# Glucosinolate hydrolysis products in the middle part of the kohlrabi (Brassica oleracea var. gongylodes) bulb

Tissue from the zone between the core and the peel of the kohlrabi bulb, a swollen stem, was taken from plants grown to maturity in a growth chamber. The freeze-dried powder was wetted so that endogenous myrosinase hydrolysed the glucosinolates. The volatile products were then profiled by GC-MS. Whether a glucosinolate gives an isothiocyanate or a nitrile depends on the balance between myrosinase and specifier proteins in the tissue.

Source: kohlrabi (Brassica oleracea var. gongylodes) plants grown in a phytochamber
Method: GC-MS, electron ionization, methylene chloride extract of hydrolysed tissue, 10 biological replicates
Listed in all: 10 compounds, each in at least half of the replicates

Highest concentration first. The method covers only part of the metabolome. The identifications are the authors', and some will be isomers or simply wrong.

5-(Methylthio)pentanenitrile
Erucin
4-(Methylthio)butanenitrile
5-(Methylsulfinyl)pentanenitrile
4-(Methylsulfinyl)butanenitrile
Sulforaphane
Iberverin
Iberin
3-Phenylpropionitrile
Indole-3-acetonitrile: found in 5 of 10

Most of the products here come from several aliphatic glucosinolates. Glucoerucin yields 5-(methylthio)pentanenitrile and erucin, glucoraphanin yields 5-(methylsulfinyl)pentanenitrile and sulforaphane, and glucoiberin and glucoiberverin give the shorter-chain products. For each of these glucosinolates the nitrile is at least as abundant as its isothiocyanate.